Title: Kif1c (Kinesin-like protein KIF1C) in Mus musculus

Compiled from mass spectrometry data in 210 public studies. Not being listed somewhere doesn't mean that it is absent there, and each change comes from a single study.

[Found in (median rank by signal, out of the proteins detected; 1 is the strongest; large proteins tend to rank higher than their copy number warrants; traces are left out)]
* Hoxb8-derived macrophages [no. 68 of 4300 (1 study)]
* gonadal white adipocytes [no. 1500 of 7600 (1 study)]
* heart left ventricle [no. 1300 of 5000 (3 studies, 1000 to 2100)]
* podocytes [no. 1700 of 7400 (1 study)]
* iKras PDAC cells [no. 1800 of 5100 (1 study)]
* glomeruli [no. 2500 of 9700 (1 study)]
* gastrocnemius muscle [no. 1800 of 4700 (2 studies, 1400 to 2200)]
* diaphragm [no. 2000 of 6100 (1 study)]
* lung fibroblasts [no. 2200 of 7100 (1 study)]
* gastric epithelial cells [no. 1700 of 4400 (1 study)]
* intestinal organoids [no. 2000 of 5300 (2 studies, 1300 to 2600)]
* cortical GFP-negative cells [no. 1700 of 3900 (2 studies, 220 to 3200)]
* colon [no. 2500 of 8200 (4 studies, 2300 to 3600)]
* testis [no. 2700 of 9600 (2 studies, 2300 to 3200)]
* skeletal muscle [no. 1700 of 3700 (5 studies, 930 to 1900)]
* gonadal adipose tissue [no. 2300 of 6400 (1 study)]
* right atrium [no. 2200 of 5500 (2 studies, 2100 to 2200)]
* spermatogonia [no. 2500 of 7300 (1 study)]
* lung [no. 2400 of 6600 (11 studies, middle half 2200 to 4100)]
* left atrium [no. 2200 of 5300 (2 studies, 2100 to 2200)]
* E0771 cells [no. 2300 of 6000 (1 study)]
* fibroblasts [no. 2700 of 7900 (1 study)]
* ML-1 cells [no. 2500 of 7000 (1 study)]
* thoracic aorta [no. 2700 of 7900 (1 study)]
* muscle [no. 1800 of 3500 (1 study)]
* right ventricle [no. 2100 of 4900 (3 studies, 2100 to 2600)]
* bone marrow-derived dendritic cells (Mus musculus with Murine coronavirus) [no. 1600 of 2600 (1 study)]
* aorta [no. 2100 of 4600 (2 studies, 2100 to 2200)]
* subcutaneous white adipose tissue [no. 2400 of 5900 (2 studies, 2300 to 2600)]
* bEnd.3 cells [no. 2300 of 5300 (2 studies, 2000 to 2600)]
* tenocytes [no. 2500 of 6200 (1 study)]
* visceral adipose tissue [no. 2600 of 6300 (2 studies, 1700 to 3500)]
* large intestine [no. 2800 of 7300 (1 study)]
* lens fiber cells [no. 1600 of 2300 (1 study)]
* muscle-tendon junction [no. 1900 of 3400 (1 study)]
* colon epithelial cells [no. 2500 of 5800 (4 studies, 1900 to 3200)]
* small intestine [no. 2400 of 5200 (1 study)]
* skin fibroblasts [no. 2500 of 5400 (1 study)]
* colon epithelium (Mus musculus with Citrobacter rodentium) [no. 2700 of 6300 (1 study)]
* left ventricle [no. 2400 of 4900 (4 studies, 2100 to 2800)]
* MH22a cells [no. 2800 of 6300 (1 study)]
* induced regulatory T cells [no. 2100 of 3800 (1 study)]
* quadriceps muscle [no. 2400 of 4700 (2 studies, 2100 to 2700)]
* B cells [no. 3100 of 7500 (1 study)]
* subcutaneous adipose tissue [no. 2800 of 6200 (2 studies, 2400 to 3300)]
* intestinal epithelial cells [no. 3000 of 7300 (1 study)]
* heart [no. 2500 of 4600 (15 studies, middle half 1700 to 2900)]
* striatum [no. 3000 of 6700 (2 studies, 2400 to 3700)]
* NIH-3T3 cells [no. 3000 of 6800 (3 studies, 2400 to 4500)]
* fetal liver HSPCs [no. 2100 of 3300 (1 study)]
* liver [no. 2800 of 5600 (44 studies, middle half 2200 to 3300)]
* C2C12 cells [no. 2900 of 6100 (2 studies, 2600 to 3300)]
* embryo head [no. 3300 of 7400 (1 study)]
* stomach [no. 3400 of 7700 (3 studies, 2200 to 5100)]
* cerebellum [no. 3000 of 6000 (1 study)]
* soleus muscle [no. 2800 of 5000 (3 studies, 2300 to 3100)]
* microglia [no. 3200 of 6300 (3 studies, 3200 to 3600)]
* colon (Mus musculus with Citrobacter rodentium) [no. 2800 of 4700 (1 study)]
* IMG microglial cells [no. 3700 of 7700 (2 studies, 3500 to 3800)]
* embryonic fibroblasts [no. 3400 of 6900 (12 studies, middle half 2500 to 4100)]
* bone marrow-derived macrophages [no. 3500 of 7100 (4 studies, 1400 to 4200)]
* cortical astrocytes [no. 3400 of 6500 (1 study)]
* epididymal white adipose tissue [no. 2900 of 4800 (3 studies, 1800 to 3600)]
* AML12 cells [no. 2700 of 4100 (1 study)]
* embryonic stem cells [no. 3700 of 7700 (2 studies, 3100 to 4400)]
* skin [no. 3200 of 5500 (2 studies, 1400 to 5000)]
* adipose tissue [no. 3500 of 6500 (1 study)]
* pancreatic cancer cells [no. 3700 of 7100 (1 study)]
* Th2 cells [no. 3700 of 7200 (1 study)]
* kidney [no. 3400 of 5900 (11 studies, middle half 3000 to 3700)]
* spermatocytes [no. 3700 of 7000 (1 study)]
* hepatocytes [no. 3900 of 7700 (2 studies, 3700 to 4000)]
* brain [no. 3900 of 7500 (6 studies, 1400 to 6500)]
* Hepa 1-6 cells [no. 4000 of 7800 (1 study)]
* pericytes [no. 3200 of 5000 (1 study)]
* spleen [no. 3700 of 6600 (3 studies, 520 to 3800)]
* astrocytes [no. 3600 of 6200 (1 study)]
* spinal cord [no. 3800 of 6900 (1 study)]
* brown adipose tissue [no. 3600 of 6100 (3 studies, 1900 to 4100)]
* mIMCD3 cells [no. 3500 of 5400 (1 study)]
* B16-F10 cells [no. 4200 of 7400 (1 study)]
* mammary xenograft tumor (Homo sapiens with Mus musculus) [no. 4500 of 8300 (1 study)]
* prefrontal cortex [no. 4000 of 6400 (1 study)]
* hepatoma cells [no. 4600 of 8600 (1 study)]
* paw skin [no. 4200 of 6900 (2 studies, 4100 to 4300)]
* glomerulus [no. 4300 of 7200 (2 studies, 4100 to 4400)]
* forebrain [no. 4400 of 7600 (1 study)]
* kidney glomerulus [no. 4800 of 8800 (1 study)]
* liver sinusoidal endothelial cells [no. 4300 of 6500 (1 study)]
* forearm bone [no. 4300 of 6400 (1 study)]
* sciatic nerve [no. 4300 of 6400 (3 studies, 2000 to 4700)]
* pancreatic islets [no. 5000 of 8500 (2 studies, 4100 to 5900)]
* femur [no. 4300 of 6200 (1 study)]
* N9 microglia [no. 4400 of 6300 (1 study)]
* kidney tubules [no. 4500 of 6600 (1 study)]
* posterior presomitic mesoderm [no. 5000 of 7800 (1 study)]
* CD8+ T cells [no. 5000 of 7700 (1 study)]
* brain endothelial cells [no. 4900 of 7200 (1 study)]
* pluripotent stem cells [no. 4800 of 7000 (1 study)]
* anterior presomitic mesoderm [no. 5100 of 7800 (1 study)]
* intestine [no. 5200 of 7800 (2 studies, 5100 to 5300)]
* spinal cord macrophages [no. 5400 of 8400 (1 study)]
* BV-2 cells [no. 5500 of 8100 (1 study)]
* thalamus [no. 5900 of 8800 (1 study)]

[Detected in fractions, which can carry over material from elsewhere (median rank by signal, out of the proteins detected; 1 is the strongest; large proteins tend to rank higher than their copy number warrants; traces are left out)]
* heart left ventricle, soluble fraction [no. 780 of 3800 (1 study)]
* C2C12 cells, nucleus [no. 1300 of 5800 (1 study)]

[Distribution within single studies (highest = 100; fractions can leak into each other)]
* liver 100, kidney 79, brain 49
* skeletal muscle 100, stomach 92, gonadal adipose tissue 85, lung 78, down to bone marrow 30

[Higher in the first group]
* cytoplasmic fraction of bone marrow cells from INR leukemic mice co-cultured with bone marrow endothelial cells; Compound 27 Elovl1 inhibitor (5 days) vs vehicle: 1.5x (n=3)
* membrane fraction of bone marrow cells from INR leukemic mice co-cultured with bone marrow endothelial cells; Compound 27 Elovl1 inhibitor (7 days) vs vehicle: 2.3x (n=3)
* primary CD4+ T cells from mice transduced with an empty vector; CD3/CD28 activation for 48 h vs non-stimulated, empty vector: 1.6x (n=4)
* mouse embryonic stem cells (E14TG2a) differentiated towards epiblast-like cells; 24 h of epiblast-like cell induction vs untreated: quantified only in 24 h (n=4)
* mouse embryonic stem cell-derived gastruloids; 72 h vs 0 h: 1.5x (n=3)
* immortalized bone-marrow-derived macrophages from mice; Pam3CSK4 (100 ng/mL, 6 h) vs untreated: 2.8x (n=3)
* immortalized bone-marrow-derived macrophages from mice; Pam3CSK4 priming then transfected Kdo2-lipid A vs untreated: 3x (n=3)

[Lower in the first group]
* CD19+ B cells sorted from lymph nodes of adult C57BL/6 mice; LPS and IL-4 (24 h) vs naive: 1.8x (n=3)
* EpCAM+ colonic epithelial cells sorted from distal colon of C57BL/6 mice; wild-type C. rodentium-attached cells (6 dpi) vs uninfected: 1.3x (n=3)
* liver of mice; liver-specific Lonp1 knockout vs wild type: 1.5x (n=3)
* NIH 3T3 mouse fibroblasts embedded in 3D collagen type I matrices; anoxia vs normoxia, both in stiff collagen matrix: 7.2x (n=3)
* NIH 3T3 mouse fibroblasts embedded in 3D collagen type I matrices; stiff vs soft collagen matrix, both in anoxia: 5.9x (n=3)
* sorted male germ cells from mouse testis; early diplotene vs late pachytene spermatocytes: 1.8x (n=3)

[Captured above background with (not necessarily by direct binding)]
* pull-downs with biotinylated peptides from sciatic nerve axoplasm of mice; R3 peptide pull-down vs A3 control peptide pull-down: quantified only in R3 peptide (n=3)

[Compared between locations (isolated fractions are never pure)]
* Mus musculus; GFP-positive interneurons vs GFP-negative cells, both from sham mice: 6.6x lower (n=6)
* Mus musculus; kidney vs brain: 1.6x higher (n=2)
* Mus musculus nuclear extract; kidney vs liver, ZT4: 1.8x lower (n=3)
* Mus musculus nuclear extract; kidney vs liver, ZT7: 1.7x lower (n=3)
* Mus musculus; liver vs brain: 2.5x higher (n=2)
* Mus musculus; liver vs brain: 2x higher (n=2)

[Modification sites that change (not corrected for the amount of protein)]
* S1031 phosphorylation (O35071): mouse NIH3T3 cell clones stably expressing human Erk1; day 3 vs day 1 after plating, Erk1 R84H: 6.1x lower (n=3)
* S1031 phosphorylation (O35071): mouse NIH3T3 cell clones stably expressing human Erk1; BVD-523 vs no inhibitor, Erk1 R84S, day 3: 4.6x lower (n=3)
* S1089 phosphorylation (O35071): mouse Ba/F3 pro-B cells expressing JAK2; JAK2 V617F vs wild-type JAK2, both untreated: quantified only in WT untreated (n=4)
* S1089 phosphorylation (O35071): hearts of 15-week-old male FVB mice; ErbB2 knock-in with ERRα knockout vs wild type: 2.6x higher (n=5)
* S1089 phosphorylation (O35071): mouse NIH3T3 cell clones stably expressing human Erk1; day 3 vs day 1 after plating, Erk1 R84H: 2.7x lower (n=3)
* S494 phosphorylation (O35071): mouse NIH3T3 cell clones stably expressing human Erk1; day 3 vs day 1 after plating, wild-type Erk1: 4.6x lower (n=3)
* S494 phosphorylation (O35071): mouse NIH3T3 cell clones stably expressing human Erk1; day 3 vs day 1 after plating, Erk1 R84H: 1.8x lower (n=3)
* S674 and/or S676 phosphorylation (O35071): mouse Ba/F3 pro-B cells expressing JAK2; JAK2 V617F vs wild-type JAK2, both untreated: 2.4x lower (n=4)
* S674 and/or S676 phosphorylation (O35071): mouse Ba/F3 pro-B cells expressing JAK2 V617F; Ybx1 shRNA knockdown vs non-targeting shRNA: quantified only in Ybx1 knockdown (n=4)
* T1080 phosphorylation (O35071): liver of mice; long-acting glucagon analogue vs vehicle, chow diet: 2.2x lower (n=4)
* Y1059 phosphotyrosine (O35071): mouse NMuMG mammary epithelial cells stably expressing the indicated construct; Fgfr2 lacking exon 18 vs full-length Fgfr2: 1.6x lower (n=3)
* Y671 phosphorylation (O35071): mouse 3T3-L1 adipocytes differentiated in culture; antimycin A vs untreated, both insulin-stimulated: 3.4x higher (n=4)